# Drosophila melanogaster spt4 Transcription elongation factor SPT4

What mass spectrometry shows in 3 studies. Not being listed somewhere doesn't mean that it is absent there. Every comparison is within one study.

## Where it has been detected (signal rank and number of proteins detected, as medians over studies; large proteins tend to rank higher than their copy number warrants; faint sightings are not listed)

testis | #2700 of 5700 (1 study)
S2R+ cells | #2800 of 4200 (1 study)

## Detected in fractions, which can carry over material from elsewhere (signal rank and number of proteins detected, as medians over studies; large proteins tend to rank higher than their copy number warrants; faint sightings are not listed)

embryo, nucleus | #950 of 3600 (1 study)